**Mus musculus U4/U6.U5 small nuclear ribonucleoprotein 27 kDa protein (Snrnp27) [Q8K194]**

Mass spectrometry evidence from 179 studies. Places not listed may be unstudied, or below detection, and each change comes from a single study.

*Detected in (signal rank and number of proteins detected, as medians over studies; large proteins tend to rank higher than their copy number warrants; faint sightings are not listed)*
  MIN6 cells | rank 620 of 8300 (1 study)
  pancreatic cancer organoids | rank 1200 of 5100 (1 study)
  Th2 cells | rank 1500 of 7200 (1 study)
  pluripotent stem cells | rank 1600 of 7000 (1 study)
  mIMCD3 cells | rank 1700 of 5400 (1 study)
  inhibitory forebrain neurons | rank 1400 of 3800 (1 study)
  NIH-3T3 cells | rank 1700 of 4800 (2 studies, 210 to 3200)
  microglia | rank 2100 of 6300 (7 studies, 1400 to 5900)
  pancreatic cancer cells | rank 2300 of 7100 (1 study)
  small cell lung cancer cells | rank 2100 of 5700 (1 study)
  cerebral microvessels | rank 1500 of 2300 (1 study)
  cortical neurons | rank 2600 of 6900 (3 studies, 2400 to 5900)
  Hepa 1-6 cells | rank 2800 of 7800 (1 study)
  posterior presomitic mesoderm | rank 2800 of 7400 (1 study)
  IMG microglial cells | rank 2900 of 7700 (2 studies, 2700 to 3200)
  hepatoma cells | rank 3100 of 8600 (1 study)
  CD8+ T cells | rank 2700 of 6700 (8 studies, middle half 2600 to 2900)
  glomerulus | rank 2900 of 7400 (2 studies, 1500 to 4200)
  anterior presomitic mesoderm | rank 2900 of 7500 (1 study)
  lung fibroblasts | rank 2800 of 7100 (1 study)
  muscle stem cells | rank 2600 of 5900 (2 studies, 2400 to 2800)
  primary myoblasts | rank 2600 of 6000 (1 study)
  spleen | rank 3200 of 8300 (3 studies, 3000 to 3800)
  somites | rank 3100 of 7500 (1 study)
  intestine | rank 3100 of 7800 (2 studies, 2500 to 3800)
  C2C12 myotubes | rank 2600 of 5400 (2 studies, 2100 to 3100)
  CD4+ T cells | rank 2800 of 6100 (5 studies, 1700 to 5000)
  natural killer cells | rank 2400 of 4600 (2 studies, 1800 to 3000)
  spleen T cells | rank 2100 of 3300 (1 study)
  pancreatic epithelial cells | rank 2600 of 5400 (1 study)
  activated B cells | rank 3200 of 7800 (2 studies, 3000 to 3500)
  thymus | rank 3300 of 7900 (2 studies, 2900 to 3800)
  LLC cells | rank 2800 of 5500 (1 study)
  Th17 cells | rank 2500 of 4600 (2 studies, 1900 to 3200)
  BV-2 cells | rank 3500 of 8100 (1 study)
  peritoneal macrophages | rank 3200 of 6800 (1 study)
  cultured microglia | rank 3300 of 7000 (1 study)
  kidney glomerulus | rank 3700 of 8800 (1 study)
  AML12 cells | rank 3100 of 5800 (2 studies, 2500 to 3600)
  spinal cord macrophages | rank 3700 of 8400 (1 study)
  B cells | rank 3200 of 6000 (3 studies, 1700 to 4200)
  T-cell blasts | rank 2600 of 4100 (1 study)
  retina | rank 3000 of 5300 (6 studies, 1600 to 3900)
  embryonic stem cells | rank 3000 of 5200 (17 studies, middle half 2600 to 3300)
  immortalized bone marrow-derived macrophages | rank 2900 of 4900 (2 studies, 1600 to 4200)
  lymph node T cells | rank 3500 of 7000 (1 study)
  spinal cord stem cell cultures | rank 3000 of 4900 (1 study)
  splenic red pulp macrophages | rank 3400 of 6400 (1 study)
  glomeruli | rank 4200 of 9700 (1 study)
  heart | rank 3000 of 4900 (1 study)
  embryonic fibroblasts | rank 3700 of 6800 (9 studies, middle half 3000 to 5000)
  cerebellum | rank 3600 of 6700 (4 studies, 3200 to 3800)
  T cells | rank 3700 of 6800 (2 studies, 3200 to 4200)
  C2C12 cells | rank 3500 of 6100 (2 studies, 3200 to 3800)
  ovary | rank 4000 of 7900 (1 study)
  tenocytes | rank 3600 of 6200 (1 study)
  liver | rank 3800 of 6800 (8 studies, middle half 3500 to 4600)
  spermatogonia | rank 3600 of 5900 (2 studies, 2500 to 4700)
  MEF cells | rank 3300 of 5100 (1 study)
  blood myeloid cells | rank 3600 of 6000 (1 study)
  cardiac outflow tract | rank 3700 of 6200 (1 study)
  blood progenitor cells | rank 4300 of 8300 (1 study)
  colon epithelial cells | rank 4000 of 7300 (2 studies, 3000 to 5100)
  hepatocytes | rank 3900 of 6600 (3 studies, 2300 to 4500)
  round spermatids | rank 4000 of 7000 (1 study)
  γδT17 cells | rank 3800 of 6100 (1 study)
  skin fibroblasts | rank 3600 of 5400 (1 study)
  B16-F10 cells | rank 4200 of 7400 (1 study)
  spermatocytes | rank 4100 of 7000 (1 study)
  brain endothelial cells | rank 4000 of 6400 (2 studies, 3100 to 4800)
  femur | rank 3900 of 6200 (1 study)
  CGR8 cells | rank 3900 of 6000 (1 study)
  testis | rank 4600 of 8400 (3 studies, 3500 to 5100)
  MutuDC cells | rank 4000 of 6400 (1 study)
  forebrain | rank 4400 of 7600 (1 study)
  lung adenocarcinoma cells | rank 3700 of 5500 (1 study)
  pelvis | rank 4000 of 6100 (1 study)
  cytotoxic T cells | rank 4100 of 6400 (4 studies, 3500 to 4500)
  E0771 cells | rank 4000 of 6000 (1 study)
  forearm bone | rank 4200 of 6400 (1 study)
  skeletal muscle | rank 4500 of 7500 (2 studies, 3900 to 5200)
  neural retina | rank 4200 of 6200 (2 studies, 3600 to 4800)
  mast cells | rank 4400 of 6600 (1 study)
  lung | rank 5000 of 8400 (3 studies, 4700 to 6100)
  cerebral cortex | rank 4600 of 6900 (2 studies)
  bone marrow-derived macrophages | rank 4700 of 7100 (4 studies, 3200 to 5500)
  mammary xenograft tumor (Homo sapiens with Mus musculus) | rank 5100 of 8100 (1 study)
  embryo head | rank 5000 of 7400 (1 study)
  primary neurons | rank 5600 of 9200 (1 study)
  ML-1 cells | rank 4900 of 7000 (1 study)
  brain | rank 5300 of 8300 (3 studies, 4800 to 5500)
  pancreas | rank 5300 of 7900 (1 study)
  dorsal root ganglion | rank 5600 of 8800 (2 studies, 5300 to 5900)

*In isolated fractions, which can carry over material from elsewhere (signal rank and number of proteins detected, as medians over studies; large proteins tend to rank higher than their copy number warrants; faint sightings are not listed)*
  C2C12 cells, nucleus | rank 600 of 5800 (1 study)
  embryonic stem cells, chromatin | rank 460 of 2900 (3 studies, 330 to 1000)
  pluripotent stem cells, chromatin | rank 900 of 5600 (1 study)
  embryonic stem cells, nucleus | rank 1500 of 6700 (1 study)
  bone marrow, cytoplasm | rank 2100 of 7300 (1 study)

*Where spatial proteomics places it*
  nucleus | liver

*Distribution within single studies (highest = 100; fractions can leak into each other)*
  microglia 100, BV-2 cells 31, cultured microglia 25

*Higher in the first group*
  120 h vs 0 h, in mouse embryonic stem cell-derived gastruloids: 1.7-fold (n=3)
  LPS (6 h) vs untreated, in MARCKS knockout cells, in immortalized mouse macrophages with CRISPR MARCKS knockout: 2-fold (n=3)
  wild-type Citrobacter rodentium infection vs uninfected, in intestinal epithelial cells isolated from the colon of mice: 1.8-fold (n=2)
  round spermatids vs late diplotene spermatocytes, in sorted male germ cells from mouse testis: 1.9-fold (n=3)

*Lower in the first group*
  activated vs naive, in primary B cells from mouse lymph nodes: 3-fold (n=3)
  anti-CD40 + IL-4 (40 h) vs naive, in B cells purified from lymph nodes of adult C57BL/6 mice: 2-fold (n=3)
  anti-IgM + anti-CD40 + IL-4 (40 h) vs naive, in B cells purified from lymph nodes of adult C57BL/6 mice: 1.6-fold (n=3)
  anti-IgM + IL-4 (40 h) vs naive, in B cells purified from lymph nodes of adult C57BL/6 mice: 2-fold (n=3)
  DSS colitis day 80 vs healthy, in decellularized extracellular matrix of colon from mice: 3.4-fold (n=5)
  day 3 vs day 0 of reprogramming, wild-type, in mouse embryonic fibroblasts and early iPSC colonies during reprogramming with Yamanaka factors: 2.2-fold (n=3)
  day 3 vs day 0 of reprogramming, CYLD-deficient, in mouse embryonic fibroblasts and early iPSC colonies during reprogramming with Yamanaka factors: 1.8-fold (n=3)
  4 weeks vs 1 week of age, in kidney of C57BL/6J mice: 1.9-fold (n=10)
  late 2-cell embryo vs late 1-cell embryo, in mouse oocytes and preimplantation embryos: 1.9-fold (n=3)
  32 °C vs 37 °C, both in 350 mOsm/l medium, in quiescent primary lung fibroblasts from mice, grown to confluence in culture: 1.4-fold (n=2)
  Cln3Δex7/8 homozygous vs control, at 12 months of age, in acutely isolated (CD11b MACS) microglia from mice: 1.6-fold (n=4)
  valinomycin vs vehicle, in mouse NIH-3T3 fibroblasts: 1.6-fold (n=3)
  24 h 2D culture of primary hepatocytes vs whole liver, in primary hepatocytes isolated from liver of adult male C57BL/6NTac mice and 2D-cultured vs liver of adult male C57BL/6NTac mice: 2.1-fold (n=8)

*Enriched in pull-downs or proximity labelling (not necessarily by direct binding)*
  HA-IKZF1 wild-type pull-down vs control cells pull-down, in anti-HA pull-downs from mouse B3 pre-B cells: quantified only in IKZF1 wild type (n=3)
  anti-ARGLU1 pull-down vs IgG, both vehicle-treated, in RIME antibody pull-downs from mouse Neuro-2a cells: quantified only in ARGLU1 vehicle (n=2)
  anti-ARGLU1 pull-down vs IgG, both dexamethasone-treated, in RIME antibody pull-downs from mouse Neuro-2a cells: quantified only in ARGLU1 dexamethasone (n=2)
  poly(A:U) vs poly(U), in nucleic acid affinity pull-downs from lysates of mouse RAW 264.7 macrophages: 2.4-fold (n=4)
  Anxa1-Cre APEX2 pull-down vs Cre-negative control, Lrrk2 G2019S vehicle, in streptavidin pull-downs of APEX2-biotinylated proteins from the striatum of adult mice with Anxa1-Cre-targeted dopamine axons: 19-fold (n=3)

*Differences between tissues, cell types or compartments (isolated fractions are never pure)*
  lung vs liver, ZT7, in Mus musculus nuclear extract: 1.7-fold lower (n=3)
  nucleus vs whole cell input, in mouse neural stem cells: 2-fold higher (n=4)
  nucleus vs cytosol, in mouse neural stem cells: 2-fold higher (n=4)

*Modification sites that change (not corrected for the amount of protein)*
  S63 phosphorylation (Q8K194): JAK2 V617F vs wild-type JAK2, both untreated, in mouse Ba/F3 pro-B cells expressing JAK2: 3.6-fold higher (n=4)
  S63 phosphorylation (Q8K194): EPO vs untreated, wild-type JAK2, in mouse Ba/F3 pro-B cells expressing JAK2: 4.1-fold higher (n=4)